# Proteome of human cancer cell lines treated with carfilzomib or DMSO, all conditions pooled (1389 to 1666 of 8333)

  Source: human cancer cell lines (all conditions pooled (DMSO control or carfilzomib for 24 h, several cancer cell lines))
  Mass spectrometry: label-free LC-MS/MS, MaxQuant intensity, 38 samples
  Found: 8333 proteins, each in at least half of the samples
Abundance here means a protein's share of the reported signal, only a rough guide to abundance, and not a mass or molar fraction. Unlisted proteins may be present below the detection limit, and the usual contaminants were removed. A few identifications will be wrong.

  ADAM10 Disintegrin and metalloproteinase domain-containing protein 10 [0.012%]
  CORO7 Coronin-7 [0.012%]
  NIP7 60S ribosome subunit biogenesis protein NIP7 homolog [0.012%]
  NDUFA6 NADH dehydrogenase [ubiquinone] 1 alpha subcomplex subunit 6 [0.012%]
  YTHDF3 YTH domain-containing family protein 3 [0.012%]
  MAN2A1 Alpha-mannosidase 2 [0.012%]
  SNX5 Sorting nexin-5 [0.012%]
  SNX2 Sorting nexin-2 [0.012%]
  CSNK2B Casein kinase II subunit beta [0.012%]
  TOMM5 Mitochondrial import receptor subunit TOM5 homolog [0.012%]
  PPP1CB Serine/threonine-protein phosphatase PP1-beta catalytic subunit [0.012%]
  BID BH3-interacting domain death agonist [0.012%]
  MRPL37 Large ribosomal subunit protein mL37 [0.012%]
  NUP50 Nuclear pore complex protein Nup50 [0.012%]
  HMGB3 High mobility group protein B3 [0.012%]
  RFC5 Replication factor C subunit 5 [0.012%]
  ADK Adenosine kinase [0.012%]
  PUM3 Pumilio homolog 3 [0.012%]
  FLNC Filamin-C [0.012%]
  EMG1 Ribosomal RNA small subunit methyltransferase NEP1 [0.012%]
  PML Protein PML [0.012%]
  TBL1XR1 F-box-like/WD repeat-containing protein TBL1XR1 [0.012%]
  SSR3 Translocon-associated protein subunit gamma [0.011%]
  PDS5B Sister chromatid cohesion protein PDS5 homolog B [0.011%]
  ATP2B1 Plasma membrane calcium-transporting ATPase 1 [0.011%]
  ZC3H15 Zinc finger CCCH domain-containing protein 15 [0.011%]
  SCRIB Protein scribble homolog [0.011%]
  CPSF2 Cleavage and polyadenylation specificity factor subunit 2 [0.011%]
  TBCD Tubulin-specific chaperone D [0.011%]
  NDUFAB1 Acyl carrier protein, mitochondrial [0.011%]
  PPME1 Protein phosphatase methylesterase 1 [0.011%]
  TUBB6 Tubulin beta-6 chain [0.011%]
  GSS Glutathione synthetase [0.011%]
  PPP5C Serine/threonine-protein phosphatase 5 [0.011%]
  FLAD1 FAD synthase [0.011%]
  RRS1 Ribosome biogenesis regulatory protein homolog [0.011%]
  RBM4/RBM4B RNA-binding protein 4 [0.011%]
  FDPS Farnesyl pyrophosphate synthase [0.011%]
  ERGIC3 Endoplasmic reticulum-Golgi intermediate compartment protein 3 [0.011%]
  MCCC2 Methylcrotonoyl-CoA carboxylase beta chain, mitochondrial [0.011%]
  SCARB2 Lysosome membrane protein 2 [0.011%]
  DDX10 Probable ATP-dependent RNA helicase DDX10 [0.011%]
  PFDN6 Prefoldin subunit 6 [0.011%]
  AHCTF1 Protein ELYS [0.011%]
  CYFIP1 Cytoplasmic FMR1-interacting protein 1 [0.011%]
  MRPS7 Small ribosomal subunit protein uS7m [0.011%]
  ZNF207 BUB3-interacting and GLEBS motif-containing protein ZNF207 [0.011%]
  MOV10 Helicase MOV-10 [0.011%]
  NIT2 Omega-amidase NIT2 [0.011%]
  NLN Neurolysin, mitochondrial [0.011%]
  TFAM Transcription factor A, mitochondrial [0.011%]
  SDF4 45 kDa calcium-binding protein [0.011%]
  RAB18 Ras-related protein Rab-18 [0.011%]
  STAG2 Cohesin subunit SA-2 [0.011%]
  PKN2 Serine/threonine-protein kinase N2 [0.011%]
  VPS13C Intermembrane lipid transfer protein VPS13C [0.011%]
  COPS7B COP9 signalosome complex subunit 7b [0.011%]
  NUP88 Nuclear pore complex protein Nup88 [0.011%]
  SRRM1 Serine/arginine repetitive matrix protein 1 [0.011%]
  NBN Nibrin [0.011%]
  COX5B Cytochrome c oxidase subunit 5B, mitochondrial [0.011%]
  FDFT1 Squalene synthase [0.011%]
  RFC4 Replication factor C subunit 4 [0.011%]
  PTPN23 Tyrosine-protein phosphatase non-receptor type 23 [0.011%]
  TRIP13 Pachytene checkpoint protein 2 homolog [0.011%]
  MRPL11 Large ribosomal subunit protein uL11m [0.011%]
  MYO18A Unconventional myosin-XVIIIa [0.011%]
  ABHD14B Putative protein-lysine deacylase ABHD14B [0.011%]
  PTCD3 Small ribosomal subunit protein mS39 [0.011%]
  GSTK1 Glutathione S-transferase kappa 1 [0.011%]
  ARL8B ADP-ribosylation factor-like protein 8B [0.011%]
  LSG1 Large subunit GTPase 1 homolog [0.011%]
  U2AF1 Splicing factor U2AF 35 kDa subunit [0.011%]
  GAPVD1 GTPase-activating protein and VPS9 domain-containing protein 1 [0.011%]
  NHERF1 Na(+)/H(+) exchange regulatory cofactor NHE-RF1 [0.011%]
  DBI Acyl-CoA-binding protein [0.011%]
  ESD S-formylglutathione hydrolase [0.011%]
  TES Testin [0.011%]
  HSDL2 Hydroxysteroid dehydrogenase-like protein 2 [0.011%]
  COPZ1 Coatomer subunit zeta-1 [0.011%]
  TMEM214 Transmembrane protein 214 [0.011%]
  ARHGAP4 Rho GTPase-activating protein 4 [0.011%]
  TP53BP1 TP53-binding protein 1 [0.011%]
  NBAS NBAS subunit of NRZ tethering complex [0.011%]
  DCXR L-xylulose reductase [0.011%]
  TRMT112 Multifunctional methyltransferase subunit TRM112-like protein [0.011%]
  CTNND1 Catenin delta-1 [0.011%, seen in 36 of 38]
  GALNT2 Polypeptide N-acetylgalactosaminyltransferase 2 [0.011%]
  UQCR10 Cytochrome b-c1 complex subunit 9 [0.011%]
  RDX Radixin [0.011%]
  LACTB2 Endoribonuclease LACTB2 [0.011%]
  TARS2 Threonine--tRNA ligase, mitochondrial [0.011%]
  MRPL45 Large ribosomal subunit protein mL45 [0.011%]
  DNAJC7 DnaJ homolog subfamily C member 7 [0.011%]
  CDK2 Cyclin-dependent kinase 2 [0.011%]
  COPS6 COP9 signalosome complex subunit 6 [0.011%]
  ASH1L Histone-lysine N-methyltransferase ASH1L [0.011%]
  UROD Uroporphyrinogen decarboxylase [0.011%]
  UBAP2L Ubiquitin-associated protein 2-like [0.011%]
  KIF11 Kinesin-like protein KIF11 [0.011%]
  PTGES2 Prostaglandin E synthase 2 [0.011%]
  KIF4A Chromosome-associated kinesin KIF4A [0.011%]
  SERPINB1 Leukocyte elastase inhibitor [0.011%]
  FECH Ferrochelatase, mitochondrial [0.011%]
  SRP9 Signal recognition particle 9 kDa protein [0.011%]
  STMN1 Stathmin [0.011%]
  BUD23 18S rRNA (guanine-N(7))-methyltransferase [0.011%]
  METAP1 Methionine aminopeptidase 1 [0.011%]
  PRKAR1A cAMP-dependent protein kinase type I-alpha regulatory subunit [0.011%]
  NAXE NAD(P)H-hydrate epimerase [0.011%]
  HTT Huntingtin [0.011%]
  XPNPEP1 Xaa-Pro aminopeptidase 1 [0.011%]
  TMT1A Thiol S-methyltransferase TMT1A [0.011%, seen in 37 of 38]
  NAA50 N-alpha-acetyltransferase 50 [0.011%]
  RBM17 Splicing factor 45 [0.011%]
  MTX1 Metaxin-1 [0.011%]
  POLG DNA polymerase subunit gamma-1 [0.011%]
  PLOD1 Procollagen-lysine,2-oxoglutarate 5-dioxygenase 1 [0.011%]
  ACOT13 Acyl-coenzyme A thioesterase 13 [0.01%]
  KLC1 Kinesin light chain 1 [0.01%]
  ABCD3 ATP-binding cassette sub-family D member 3 [0.01%]
  GNL2 Nucleolar GTP-binding protein 2 [0.01%]
  SLC25A12 Electrogenic aspartate/glutamate antiporter SLC25A12, mitochondrial [0.01%]
  SMARCE1 SWI/SNF-related matrix-associated actin-dependent regulator of chromatin subfamily E member 1 [0.01%]
  RBM12 RNA-binding protein 12 [0.01%]
  DHX16 Pre-mRNA-splicing factor ATP-dependent RNA helicase DHX16 [0.01%]
  WDHD1 WD repeat and HMG-box DNA-binding protein 1 [0.01%]
  FAM50A Protein FAM50A [0.01%]
  ALDH3A2 Aldehyde dehydrogenase family 3 member A2 [0.01%]
  FANCI Fanconi anemia group I protein [0.01%]
  HPCAL1 Hippocalcin-like protein 1 [0.01%]
  OSBP Oxysterol-binding protein 1 [0.01%]
  ZW10 Centromere/kinetochore protein zw10 homolog [0.01%]
  ESYT2 Extended synaptotagmin-2 [0.01%]
  SHTN1 Shootin-1 [0.01%]
  TIMM13 Mitochondrial import inner membrane translocase subunit Tim13 [0.01%]
  MTOR Serine/threonine-protein kinase mTOR [0.01%]
  GTF3C4 General transcription factor 3C polypeptide 4 [0.01%]
  PPP1R12A Protein phosphatase 1 regulatory subunit 12A [0.01%]
  CPT2 Carnitine O-palmitoyltransferase 2, mitochondrial [0.01%]
  SIN3A Paired amphipathic helix protein Sin3a [0.01%]
  TELO2 Telomere length regulation protein TEL2 homolog [0.01%]
  EIF2AK2 Interferon-induced, double-stranded RNA-activated protein kinase [0.01%]
  DNAAF5 Dynein axonemal assembly factor 5 [0.01%]
  GNL1 Guanine nucleotide-binding protein-like 1 [0.01%]
  GYG1 Glycogenin-1 [0.01%]
  BIRC6 Dual E2 ubiquitin-conjugating enzyme/E3 ubiquitin-protein ligase BIRC6 [0.01%]
  EBNA1BP2 Probable rRNA-processing protein EBP2 [0.01%]
  POP1 Ribonucleases P/MRP protein subunit POP1 [0.01%]
  RIF1 Telomere-associated protein RIF1 [0.01%]
  NKRF NF-kappa-B-repressing factor [0.01%]
  TIPRL TIP41-like protein [0.01%]
  ADSS2 Adenylosuccinate synthetase isozyme 2 [0.01%]
  MRPS34 Small ribosomal subunit protein mS34 [0.01%]
  GPR89A/GPR89B Golgi pH regulator A [0.01%]
  ATG2B Autophagy-related protein 2 homolog B [0.01%]
  SF3A2 Splicing factor 3A subunit 2 [0.01%]
  PSMB6 Proteasome subunit beta type-6 [0.01%]
  FAM98A Protein FAM98A [0.01%]
  ITGA6 Integrin alpha-6 [0.01%, seen in 37 of 38]
  CNBP CCHC-type zinc finger nucleic acid binding protein [0.01%]
  UTRN Utrophin [0.01%]
  NDUFS7 NADH dehydrogenase [ubiquinone] iron-sulfur protein 7, mitochondrial [0.01%]
  PFDN5 Prefoldin subunit 5 [0.01%]
  STAU1 Double-stranded RNA-binding protein Staufen homolog 1 [0.01%]
  TIMM50 Mitochondrial import inner membrane translocase subunit TIM50 [0.01%]
  UBE3C Ubiquitin-protein ligase E3C [0.01%]
  TRA2A Transformer-2 protein homolog alpha [0.01%]
  IMPDH1 Inosine-5'-monophosphate dehydrogenase 1 [0.01%]
  EIF1 Eukaryotic translation initiation factor 1 [0.01%]
  SNRPB2 U2 small nuclear ribonucleoprotein B'' [0.01%]
  HSD17B11 Estradiol 17-beta-dehydrogenase 11 [0.01%]
  CDK11B Cyclin-dependent kinase 11B [0.01%]
  RFC3 Replication factor C subunit 3 [0.01%]
  ATXN10 Ataxin-10 [0.01%]
  GRSF1 G-rich sequence factor 1 [0.01%]
  ABCF3 ATP-binding cassette sub-family F member 3 [0.0099%]
  DDT/DDTL D-dopachrome decarboxylase [0.0099%]
  BCL2L2 Bcl-2-like protein 2 [0.0099%]
  EXOSC2 Exosome complex component RRP4 [0.0099%]
  PRRC1 Protein PRRC1 [0.0099%]
  RAB3GAP2 Rab3 GTPase-activating protein non-catalytic subunit [0.0099%]
  PIGS GPI-anchor transamidase component PIGS [0.0099%]
  WBP11 WW domain-binding protein 11 [0.0099%]
  EHMT2 Histone-lysine N-methyltransferase EHMT2 [0.0099%]
  NDUFA13 NADH dehydrogenase [ubiquinone] 1 alpha subcomplex subunit 13 [0.0099%]
  GOLGA4 Golgin subfamily A member 4 [0.0099%]
  LPCAT1 Lysophosphatidylcholine acyltransferase 1 [0.0099%]
  POLR1A DNA-directed RNA polymerase I subunit RPA1 [0.0099%]
  CUL2 Cullin-2 [0.0098%]
  MBNL1 Muscleblind-like protein 1 [0.0098%]
  EIF2B4 Translation initiation factor eIF2B subunit delta [0.0098%]
  TMEM63A Mechanosensitive cation channel TMEM63A [0.0098%]
  LSP1 Lymphocyte-specific protein 1 [0.0098%, seen in 37 of 38]
  DCAF13 DDB1- and CUL4-associated factor 13 [0.0098%]
  RPS6KA3 Ribosomal protein S6 kinase alpha-3 [0.0098%]
  USP15 Ubiquitin carboxyl-terminal hydrolase 15 [0.0098%]
  RAB35 Ras-related protein Rab-35 [0.0097%]
  NIFK MKI67 FHA domain-interacting nucleolar phosphoprotein [0.0097%]
  ATP5MK ATP synthase F(0) complex subunit k, mitochondrial [0.0097%]
  CPOX Oxygen-dependent coproporphyrinogen-III oxidase, mitochondrial [0.0097%]
  AIP AH receptor-interacting protein [0.0097%]
  ITGA2 Integrin alpha-2 [0.0097%]
  IVD Isovaleryl-CoA dehydrogenase, mitochondrial [0.0097%]
  CSNK1A1 Casein kinase I isoform alpha [0.0097%]
  DNAJC2 DnaJ homolog subfamily C member 2 [0.0096%]
  EMD Emerin [0.0096%]
  CD9 CD9 antigen [0.0096%, seen in 33 of 38]
  TAF15 TATA-binding protein-associated factor 2N [0.0096%]
  NELFB Negative elongation factor B [0.0096%]
  AP2A2 AP-2 complex subunit alpha-2 [0.0096%]
  UTP4 U3 small nucleolar RNA-associated protein 4 homolog [0.0096%]
  CSK Tyrosine-protein kinase CSK [0.0096%]
  CAPZA2 F-actin-capping protein subunit alpha-2 [0.0096%]
  CNOT11 CCR4-NOT transcription complex subunit 11 [0.0096%]
  DNAJC9 DnaJ homolog subfamily C member 9 [0.0095%]
  AKR7A2 Aflatoxin B1 aldehyde reductase member 2 [0.0095%]
  ERAP2 Endoplasmic reticulum aminopeptidase 2 [0.0095%]
  PRRC2A Protein PRRC2A [0.0095%]
  PTPA Serine/threonine-protein phosphatase 2A activator [0.0095%]
  TMED5 Transmembrane emp24 domain-containing protein 5 [0.0095%]
  PGM3 Phosphoacetylglucosamine mutase [0.0095%]
  RAD21 Double-strand-break repair protein rad21 homolog [0.0095%]
  SEC23IP SEC23-interacting protein [0.0095%]
  SDHB Succinate dehydrogenase [ubiquinone] iron-sulfur subunit, mitochondrial [0.0095%]
  TGM2 Protein-glutamine gamma-glutamyltransferase 2 [0.0095%]
  ARID1A AT-rich interactive domain-containing protein 1A [0.0095%, seen in 37 of 38]
  LSM2 U6 snRNA-associated Sm-like protein LSm2 [0.0095%]
  TLR9 Toll-like receptor 9 [0.0095%]
  TM9SF4 Transmembrane 9 superfamily member 4 [0.0095%]
  DNAJA3 DnaJ homolog subfamily A member 3, mitochondrial [0.0095%]
  VASP Vasodilator-stimulated phosphoprotein [0.0095%]
  FHL1 Four and a half LIM domains protein 1 [0.0095%, seen in 34 of 38]
  DNAJC10 DnaJ homolog subfamily C member 10 [0.0095%]
  PPP2R1B Serine/threonine-protein phosphatase 2A 65 kDa regulatory subunit A beta isoform [0.0095%]
  SMARCD2 SWI/SNF-related matrix-associated actin-dependent regulator of chromatin subfamily D member 2 [0.0095%]
  PRPF31 U4/U6 small nuclear ribonucleoprotein Prp31 [0.0095%]
  PNO1 RNA-binding protein PNO1 [0.0094%]
  RPA2 Replication protein A 32 kDa subunit [0.0094%]
  AAAS Aladin [0.0094%]
  PSMD4 26S proteasome non-ATPase regulatory subunit 4 [0.0094%]
  ATP5F1D ATP synthase F(1) complex subunit delta, mitochondrial [0.0094%]
  EIF2B2 Translation initiation factor eIF2B subunit beta [0.0094%]
  SLC2A1 Solute carrier family 2, facilitated glucose transporter member 1 [0.0094%]
  UFD1 Ubiquitin recognition factor in ER-associated degradation protein 1 [0.0094%]
  ILVBL 2-hydroxyacyl-CoA lyase 2 [0.0094%]
  MRPS22 Small ribosomal subunit protein mS22 [0.0094%]
  ARFIP1 Arfaptin-1 [0.0094%]
  NDUFAF2 NADH dehydrogenase [ubiquinone] 1 alpha subcomplex assembly factor 2 [0.0094%]
  TUBA4A Tubulin alpha-4A chain [0.0094%, seen in 36 of 38]
  REXO2 Oligoribonuclease, mitochondrial [0.0094%]
  INTS3 Integrator complex subunit 3 [0.0094%]
  MAP2K1 Dual specificity mitogen-activated protein kinase kinase 1 [0.0094%]
  DRG2 Developmentally-regulated GTP-binding protein 2 [0.0094%]
  MRPS26 Small ribosomal subunit protein mS26 [0.0094%]
  STOM Stomatin [0.0093%]
  H1-4 Histone H1.4 [0.0093%]
  ARPC5 Actin-related protein 2/3 complex subunit 5 [0.0093%]
  PDLIM1 PDZ and LIM domain protein 1 [0.0093%]
  NUP62 Nuclear pore glycoprotein p62 [0.0093%]
  HNRNPLL Heterogeneous nuclear ribonucleoprotein L-like [0.0093%]
  ALG1 Chitobiosyldiphosphodolichol beta-mannosyltransferase [0.0093%]
  DOCK2 Dedicator of cytokinesis protein 2 [0.0093%]
  UTP3 Something about silencing protein 10 [0.0093%]
  HLA-C HLA class I histocompatibility antigen, C alpha chain [0.0093%]
  UBE4A Ubiquitin conjugation factor E4 A [0.0093%]
  RNF20 E3 ubiquitin-protein ligase BRE1A [0.0093%]
  LAMP1 Lysosome-associated membrane glycoprotein 1 [0.0093%]
  MRPS27 Small ribosomal subunit protein mS27 [0.0093%]
  LRPAP1 Alpha-2-macroglobulin receptor-associated protein [0.0092%]
  EIF2B3 Translation initiation factor eIF2B subunit gamma [0.0092%]
  UBE2K Ubiquitin-conjugating enzyme E2 K [0.0092%]
  KIF23 Kinesin-like protein KIF23 [0.0092%]
  STXBP2 Syntaxin-binding protein 2 [0.0092%]
  GNE Bifunctional UDP-N-acetylglucosamine 2-epimerase/N-acetylmannosamine kinase [0.0092%]
  IGF2BP2 Insulin-like growth factor 2 mRNA-binding protein 2 [0.0092%]
  ATP6V1C1 V-type proton ATPase subunit C 1 [0.0092%]
  ROCK2 Rho-associated protein kinase 2 [0.0092%]